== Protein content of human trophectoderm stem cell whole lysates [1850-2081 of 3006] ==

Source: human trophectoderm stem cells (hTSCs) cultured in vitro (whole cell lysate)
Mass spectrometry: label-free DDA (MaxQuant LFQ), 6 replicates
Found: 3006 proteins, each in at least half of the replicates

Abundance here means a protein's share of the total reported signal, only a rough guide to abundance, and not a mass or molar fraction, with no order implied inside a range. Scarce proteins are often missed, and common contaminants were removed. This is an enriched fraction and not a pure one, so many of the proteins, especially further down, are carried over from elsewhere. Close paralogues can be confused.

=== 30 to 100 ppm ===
gene	protein id	protein name	known location
ABHD16A	O95870	Phosphatidylserine lipase ABHD16A	membrane
ACOT1/ACOT2	Q86TX2	Acyl-coenzyme A thioesterase 1	cytoplasm and cytosol
ACTR10	Q9NZ32	Actin-related protein 10	cytoplasm and cytoskeleton
ADD3	Q9UEY8	Gamma-adducin	cytoplasm and cytoskeleton
ADI1	Q9BV57	Acireductone dioxygenase	cytoplasm and nucleus
ADPRS	Q9NX46	ADP-ribosylhydrolase ARH3	nucleus and cytoplasm
AIMP2	Q13155	Aminoacyl tRNA synthase complex-interacting multifunctional protein 2	cytoplasm and cytosol
ALCAM	Q13740	CD166 antigen	cell membrane and cell projection
ALG5	Q9Y673	Dolichyl-phosphate beta-glucosyltransferase	endoplasmic reticulum
ANKRD13A	Q8IZ07	Ankyrin repeat domain-containing protein 13A	cell membrane and late endosome
ANKRD17	O75179	Ankyrin repeat domain-containing protein 17	cytoplasm and nucleus
ARID1A	O14497	AT-rich interactive domain-containing protein 1A	nucleus
ATG3	Q9NT62	Ubiquitin-like-conjugating enzyme ATG3	cytoplasm
ATG4B	Q9Y4P1	Cysteine protease ATG4B	cytoplasm and cytosol
BIRC6	Q9NR09	Dual E2 ubiquitin-conjugating enzyme/E3 ubiquitin-protein ligase BIRC6	Golgi and endosome
CBR3	O75828	Carbonyl reductase [NADPH] 3	cytoplasm
CD109	Q6YHK3	CD109 antigen	cell membrane
CD99	P14209	CD99 antigen	membrane
CEMIP	Q8WUJ3	Cell migration-inducing and hyaluronan-binding protein	nucleus and cytoplasm
CHLSN	Q9BRJ6	Protein cholesin	secreted
CNTNAP1	P78357	Contactin-associated protein 1	membrane and cell junction
COX7A2L	O14548	Cytochrome c oxidase subunit 7A2-like, mitochondrial	mitochondrion
CSTF1	Q05048	Cleavage stimulation factor subunit 1	nucleus
CUTA	O60888	Protein CutA	
DCPS	Q96C86	m7GpppX diphosphatase	cytoplasm and nucleus
DDX47	Q9H0S4	Probable ATP-dependent RNA helicase DDX47	nucleus and nucleolus
DHX36	Q9H2U1	ATP-dependent DNA/RNA helicase DHX36	nucleus and cytoplasm
DIAPH1	O60610	Protein diaphanous homolog 1	cell membrane and cell projection
DNAJA2	O60884	DnaJ homolog subfamily A member 2	membrane
DNAJB4	Q9UDY4	DnaJ homolog subfamily B member 4	cytoplasm and cell membrane
DRAP1	Q14919	Dr1-associated corepressor	nucleus
ECHDC1	Q9NTX5	Ethylmalonyl-CoA decarboxylase	cytoplasm and cytosol
EIF2B3	Q9NR50	Translation initiation factor eIF2B subunit gamma	cytoplasm and cytosol
ELAC2	Q9BQ52	Zinc phosphodiesterase ELAC protein 2	mitochondrion and nucleus
ELOB	Q15370	Elongin-B	nucleus
EML2	O95834	Echinoderm microtubule-associated protein-like 2	cytoplasm and cytoskeleton
EPHB2	P29323	Ephrin type-B receptor 2	cell membrane and cell projection
EXOSC2	Q13868	Exosome complex component RRP4	cytoplasm and nucleus
EXOSC6	Q5RKV6	Exosome complex component MTR3	cytoplasm and nucleus
FBXO22	Q8NEZ5	F-box only protein 22	cytoplasm and nucleus
FKBP2	P26885	Peptidyl-prolyl cis-trans isomerase FKBP2	endoplasmic reticulum
G3BP2	Q9UN86	Ras GTPase-activating protein-binding protein 2	cytoplasm and stress granule
GADD45GIP1	Q8TAE8	Large ribosomal subunit protein mL64	mitochondrion and nucleus
GAPVD1	Q14C86	GTPase-activating protein and VPS9 domain-containing protein 1	membrane and endosome
GNPNAT1	Q96EK6	Glucosamine 6-phosphate N-acetyltransferase	Golgi and endosome membrane
GPC1	P35052	Glypican-1	cell membrane and endosome
GTPBP1	O00178	GTP-binding protein 1	cytoplasm
HADH	Q16836	Hydroxyacyl-coenzyme A dehydrogenase, mitochondrial	mitochondrion
HEXA	P06865	Beta-hexosaminidase subunit alpha	lysosome
HSDL2	Q6YN16	Hydroxysteroid dehydrogenase-like protein 2	peroxisome and mitochondrion
IDI1	Q13907	Isopentenyl-diphosphate Delta-isomerase 1	peroxisome
IGBP1	P78318	Immunoglobulin-binding protein 1	cytoplasm
IGFBP5	P24593	Insulin-like growth factor-binding protein 5	secreted and cytoplasm
IKBKG	Q9Y6K9	NF-kappa-B essential modulator	cytoplasm and nucleus
LNPK	Q9C0E8	Endoplasmic reticulum junction formation protein lunapark	endoplasmic reticulum
MGAT1	P26572	Alpha-1,3-mannosyl-glycoprotein 2-beta-N-acetylglucosaminyltransferase	Golgi and cytoplasm
MRPL9	Q9BYD2	Large ribosomal subunit protein bL9m	mitochondrion
MRPS27	Q92552	Small ribosomal subunit protein mS27	cytoplasm and mitochondrion
MRPS35	P82673	Small ribosomal subunit protein mS35	mitochondrion
MVK	Q03426	Mevalonate kinase	cytoplasm and peroxisome
NAPG	Q99747	Gamma-soluble NSF attachment protein	membrane and Golgi
NAXE	Q8NCW5	NAD(P)H-hydrate epimerase	mitochondrion and secreted
NCAPG	Q9BPX3	Condensin complex subunit 3	nucleus and cytoplasm
NDUFB8	O95169	NADH dehydrogenase [ubiquinone] 1 beta subcomplex subunit 8, mitochondrial	mitochondrion
NEK9	Q8TD19	Serine/threonine-protein kinase Nek9	cytoplasm and nucleus
NEU1	Q99519	Sialidase-1	lysosome and cell membrane
NIBAN1	Q9BZQ8	Protein Niban 1	cytoplasm and membrane
NUDCD3	Q8IVD9	NudC domain-containing protein 3	
NXF1	Q9UBU9	Nuclear RNA export factor 1	nucleus and nucleoplasm
OCIAD1	Q9NX40	OCIA domain-containing protein 1	endosome
OSBP	P22059	Oxysterol-binding protein 1	cytoplasm and cytosol
OSBPL8	Q9BZF1	Oxysterol-binding protein-related protein 8	endoplasmic reticulum and nucleus
PAF1	Q8N7H5	RNA polymerase II-associated factor 1 homolog	nucleus
PAIP1	Q9H074	Polyadenylate-binding protein-interacting protein 1	cytoplasm
PBDC1	Q9BVG4	Protein PBDC1	
PDCD6	O75340	Programmed cell death protein 6	endoplasmic reticulum and cytoplasmic vesicle
PDHX	O00330	Pyruvate dehydrogenase protein X component, mitochondrial	mitochondrion
PDS5B	Q9NTI5	Sister chromatid cohesion protein PDS5 homolog B	nucleus
PFDN5	Q99471	Prefoldin subunit 5	nucleus and cytoplasm
PLAT	P00750	Tissue-type plasminogen activator	secreted and extracellular space
PLIN2	Q99541	Perilipin-2	membrane and lipid droplet
POLR1C	O15160	DNA-directed RNA polymerases I and III subunit RPAC1	nucleus and nucleolus
PPP4R2	Q9NY27	Serine/threonine-protein phosphatase 4 regulatory subunit 2	cytoplasm and cytoskeleton
PPP5C	P53041	Serine/threonine-protein phosphatase 5	nucleus and cytoplasm
PPT1	P50897	Palmitoyl-protein thioesterase 1	lysosome and secreted
PQBP1	O60828	Polyglutamine-binding protein 1	nucleus and cytoplasmic granule
PRCP	P42785	Lysosomal Pro-X carboxypeptidase	lysosome
PRPS2	P11908	Ribose-phosphate pyrophosphokinase 2	
PRXL2A	Q9BRX8	Peroxiredoxin-like 2A	cytoplasm and secreted
PSMB2	P49721	Proteasome subunit beta type-2	cytoplasm and nucleus
PUM1	Q5T1Z4	Pumilio homolog 1	
RAB27A	P51159	Ras-related protein Rab-27A	membrane and melanosome
RAB5B	P61020	Ras-related protein Rab-5B	cell membrane and early endosome membrane
RBM17	Q96I25	Splicing factor 45	nucleus
RCN3	Q96D15	Reticulocalbin-3	endoplasmic reticulum
RIPK1	Q13546	Receptor-interacting serine/threonine-protein kinase 1	cytoplasm and cell membrane
RPA2	P15927	Replication protein A 32 kDa subunit	nucleus and pml body
RPAP3	Q9H6T3	RNA polymerase II-associated protein 3	
RPL7L1	Q6DKI1	Ribosomal protein uL30-like	
RPS4Y1	P22090	Small ribosomal subunit protein eS4, Y isoform 1	
RRAD	P55042	GTP-binding protein RAD	cell membrane
RTF1	Q92541	RNA polymerase-associated protein RTF1 homolog	nucleus and nucleoplasm
SLC16A1	P53985	Monocarboxylate transporter 1	cell membrane and basolateral cell membrane
SMARCC2	Q8TAQ2	SWI/SNF complex subunit SMARCC2	nucleus
SMARCE1	Q969G3	SWI/SNF-related matrix-associated actin-dependent regulator of chromatin subfamily E member 1	nucleus
SNTB2	Q13425	Beta-2-syntrophin	membrane and cytoplasmic vesicle
SNX17	Q15036	Sorting nexin-17	cytoplasm and early endosome
SNX6	Q9UNH7	Sorting nexin-6	early endosome and early endosome membrane
SPARC	P09486	SPARC	secreted and extracellular space
SRPK1	Q96SB4	SRSF protein kinase 1	cytoplasm and nucleus
TCIRG1	Q13488	V-type proton ATPase 116 kDa subunit a 3	membrane
TMEM205	Q6UW68	Transmembrane protein 205	membrane
TMEM87A	Q8NBN3	Transmembrane protein 87A	cell membrane and Golgi
TPX2	Q9ULW0	Targeting protein for Xklp2	nucleus and cytoplasm
UBE3C	Q15386	Ubiquitin-protein ligase E3C	
UBQLN2	Q9UHD9	Ubiquilin-2	cytoplasm and nucleus
USP47	Q96K76	Ubiquitin carboxyl-terminal hydrolase 47	cytoplasm
VPS28	Q9UK41	Vacuolar protein sorting-associated protein 28 homolog	cell membrane and late endosome membrane
WLS	Q5T9L3	Protein wntless homolog	Golgi and cytoplasmic vesicle membrane
XPOT	O43592	Exportin-T	nucleus and cytoplasm
YLPM1	P49750	YLP motif-containing protein 1	nucleus
ZNF326	Q5BKZ1	DBIRD complex subunit ZNF326	nucleus

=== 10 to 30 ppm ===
gene	protein id	protein	known location
ABCC1	P33527	Multidrug resistance-associated protein 1	cell membrane and basolateral cell membrane
AGRN	A0A494C0G5	Agrin	
ANTXR2	P58335	Anthrax toxin receptor 2	cell membrane and endoplasmic reticulum
ASCC2	Q9H1I8	Activating signal cointegrator 1 complex subunit 2	nucleus
BAZ1B	Q9UIG0	Tyrosine-protein kinase BAZ1B	nucleus
BCL2L13	Q9BXK5	Bcl-2-like protein 13	mitochondrion and nucleus
BMS1	Q14692	Ribosome biogenesis protein BMS1 homolog	nucleus and nucleolus
BPNT2	Q9NX62	Golgi-resident adenosine 3',5'-bisphosphate 3'-phosphatase	Golgi
BRIX1	Q8TDN6	Ribosome biogenesis protein BRX1 homolog	nucleus and nucleolus
BYSL	Q13895	Bystin	cytoplasm and nucleus
CAB39	Q9Y376	Calcium-binding protein 39	cytoplasm
CEBPZ	Q03701	CCAAT/enhancer-binding protein zeta	nucleus
COL4A2	P08572	Collagen alpha-2(IV) chain	secreted and extracellular space
CSNK1A1	P48729	Casein kinase I isoform alpha	cytoplasm and cytoskeleton
CSNK2B	P67870	Casein kinase II subunit beta	nucleus
CUX1	Q13948	Protein CASP	Golgi
DDX54	Q8TDD1	ATP-dependent RNA helicase DDX54	nucleus and nucleolus
DHCR24	Q15392	Delta(24)-sterol reductase	endoplasmic reticulum and Golgi
DNAJC11	Q9NVH1	DnaJ homolog subfamily C member 11	mitochondrion
DYNLT1	P63172	Dynein light chain Tctex-type 1	Golgi and cytoplasm
ELMO2	Q96JJ3	Engulfment and cell motility protein 2	cytoplasm and cytosol
EPHX1	P07099	Epoxide hydrolase 1	microsome membrane and endoplasmic reticulum
EXOC3	O60645	Exocyst complex component 3	cytoplasm and perinuclear region
EXOC4	Q96A65	Exocyst complex component 4	midbody and midbody ring
FAHD2A/FAHD2B	Q96GK7	Oxaloacetate tautomerase FAHD2A, mitochondrial	mitochondrion
GALM	Q96C23	Galactose mutarotase	cytoplasm
GALNT1	Q10472	Polypeptide N-acetylgalactosaminyltransferase 1	Golgi and secreted
GOLGA5	Q8TBA6	Golgin subfamily A member 5	Golgi
GPX1	P07203	Glutathione peroxidase 1	cytoplasm and mitochondrion
GSK3B	P49841	Glycogen synthase kinase-3 beta	cytoplasm and nucleus
HINT2	Q9BX68	Adenosine 5'-monophosphoramidase HINT2	mitochondrion
HNRNPLL	Q8WVV9	Heterogeneous nuclear ribonucleoprotein L-like	
HYPK	Q9NX55	Huntingtin-interacting protein K	nucleus and cytoplasm
ICAM1	P05362	Intercellular adhesion molecule 1	membrane
IFIT2	P09913	Interferon-induced protein with tetratricopeptide repeats 2	cytoplasm and endoplasmic reticulum
IFIT5	Q13325	Interferon-induced protein with tetratricopeptide repeats 5	cell projection and ruffle membrane
IMPA1	P29218	Inositol monophosphatase 1	cytoplasm
INPPL1	O15357	Phosphatidylinositol 3,4,5-trisphosphate 5-phosphatase 2	cytoplasm and cytosol
ITGA11	Q9UKX5	Integrin alpha-11	membrane
ITGB5	P18084	Integrin beta-5	cell membrane
LAMB2	P55268	Laminin subunit beta-2	secreted and extracellular space
LAMTOR2	Q9Y2Q5	Ragulator complex protein LAMTOR2	late endosome membrane and lysosome
LRRFIP2	Q9Y608	Leucine-rich repeat flightless-interacting protein 2	
LTN1	O94822	E3 ubiquitin-protein ligase listerin	cytoplasm and cytosol
LUC7L3	O95232	Luc7-like protein 3	nucleus
MFF	Q9GZY8	Mitochondrial fission factor	mitochondrion and peroxisome
MFN2	O95140	Mitofusin-2	mitochondrion
MICAL2	O94851	[F-actin]-monooxygenase MICAL2	nucleus and cytoplasm
MMS19	Q96T76	MMS19 nucleotide excision repair protein homolog	nucleus and cytoplasm
MRPL11	Q9Y3B7	Large ribosomal subunit protein uL11m	mitochondrion
MRPL16	Q9NX20	Large ribosomal subunit protein uL16m	mitochondrion
MRPL44	Q9H9J2	Large ribosomal subunit protein mL44	mitochondrion
MTOR	P42345	Serine/threonine-protein kinase mTOR	lysosome and endoplasmic reticulum
MYD88	Q99836	Myeloid differentiation primary response protein MyD88	cytoplasm and nucleus
NAE1	Q13564	NEDD8-activating enzyme E1 regulatory subunit	cell membrane
NBAS	A2RRP1	NBAS subunit of NRZ tethering complex	cytoplasm and endoplasmic reticulum
NCAPH	Q15003	Condensin complex subunit 2	nucleus and cytoplasm
NDUFS8	O00217	NADH dehydrogenase [ubiquinone] iron-sulfur protein 8, mitochondrial	mitochondrion
NFS1	Q9Y697	Cysteine desulfurase	mitochondrion and cytoplasm
NFU1	Q9UMS0	NFU1 iron-sulfur cluster scaffold homolog, mitochondrial	mitochondrion and cytoplasm
NIPSNAP1	Q9BPW8	Protein NipSnap homolog 1	mitochondrion
NOL6	Q9H6R4	Nucleolar protein 6	nucleus and nucleolus
NOP16	Q9Y3C1	Nucleolar protein 16	nucleus and nucleolus
NOSIP	Q9Y314	Nitric oxide synthase-interacting protein	cytoplasm and nucleus
PAPOLA	P51003	Poly(A) polymerase alpha	cytoplasm and nucleus
PDP1	Q9P0J1	[Pyruvate dehydrogenase [acetyl-transferring]]-phosphatase 1, mitochondrial	mitochondrion
PDS5A	Q29RF7	Sister chromatid cohesion protein PDS5 homolog A	nucleus
PGM2	Q96G03	Phosphopentomutase	cytoplasm and cytosol
PIGG	Q5H8A4	GPI ethanolamine phosphate transferase 2, catalytic subunit	endoplasmic reticulum
POFUT1	Q9H488	GDP-fucose protein O-fucosyltransferase 1	endoplasmic reticulum
POLR2E	P19388	DNA-directed RNA polymerases I, II, and III subunit RPABC1	nucleus and nucleolus
PPIL4	Q8WUA2	Peptidyl-prolyl cis-trans isomerase-like 4	nucleus
PPM1F	P49593	Protein phosphatase 1F	
PPP6C	O00743	Serine/threonine-protein phosphatase 6 catalytic subunit	mitochondrion and cytoplasm
PRKACB	P22694	cAMP-dependent protein kinase catalytic subunit beta	cytoplasm and cell membrane
PRKRA	O75569	Interferon-inducible double-stranded RNA-dependent protein kinase activator A	cytoplasm and perinuclear region
PSMD9	O00233	26S proteasome non-ATPase regulatory subunit 9	
PSMF1	Q92530	Proteasome inhibitor PI31 subunit	cytoplasm and endoplasmic reticulum
RAB11FIP1	Q6WKZ4	Rab11 family-interacting protein 1	recycling endosome and cytoplasmic vesicle
RAB27B	O00194	Ras-related protein Rab-27B	membrane and late endosome
RASA1	P20936	Ras GTPase-activating protein 1	cytoplasm
RBM34	P42696	RNA-binding protein 34	nucleus and nucleolus
RELA	Q04206	Transcription factor p65	nucleus and cytoplasm
RNF213	Q63HN8	E3 ubiquitin-protein ligase RNF213	cytoplasm and cytosol
RPA3	P35244	Replication protein A 14 kDa subunit	nucleus
SARM1	Q6SZW1	NAD(+) hydrolase SARM1	cytoplasm and cell projection
SCYL2	Q6P3W7	SCY1-like protein 2	cytoplasmic vesicle and clathrin-coated vesicle
SEC23B	Q15437	Protein transport protein Sec23B	cytoplasmic vesicle and copii-coated vesicle membrane
SEC24B	O95487	Protein transport protein Sec24B	cytoplasmic vesicle and copii-coated vesicle membrane
SEH1L	Q96EE3	Nucleoporin SEH1	chromosome and centromere
SEPTIN10	Q9P0V9	Septin-10	cytoplasm and cytoskeleton
SLC12A4	Q9UP95	Solute carrier family 12 member 4	cell membrane
SLFN5	Q08AF3	Schlafen family member 5	
SP100	P23497	Nuclear autoantigen Sp-100	nucleus and pml body
SRRM1	Q8IYB3	Serine/arginine repetitive matrix protein 1	nucleus
STK38	Q15208	Serine/threonine-protein kinase 38	nucleus and cytoplasm
STRN	O43815	Striatin	cytoplasm and membrane
STX7	O15400	Syntaxin-7	early endosome membrane
STXBP1	P61764	Syntaxin-binding protein 1	cytoplasm and cytosol
SYNPO	Q8N3V7	Synaptopodin	cytoplasm and cytoskeleton
TACC3	Q9Y6A5	Transforming acidic coiled-coil-containing protein 3	cytoplasm and cytoskeleton
TIMP3	P35625	Metalloproteinase inhibitor 3	secreted and extracellular space
TOP2B	Q02880	DNA topoisomerase 2-beta	nucleus and nucleolus
UQCR10	Q9UDW1	Cytochrome b-c1 complex subunit 9	mitochondrion
USP39	Q53GS9	Ubiquitin carboxyl-terminal hydrolase 39	nucleus
UTP20	O75691	Small subunit processome component 20 homolog	nucleus and nucleolus
VWA5A	O00534	von Willebrand factor A domain-containing protein 5A	
WASHC5	Q12768	WASH complex subunit 5	cytoplasm and cytosol
WDR5	P61964	WD repeat-containing protein 5	nucleus
WDR77	Q9BQA1	Methylosome protein WDR77	nucleus and cytoplasm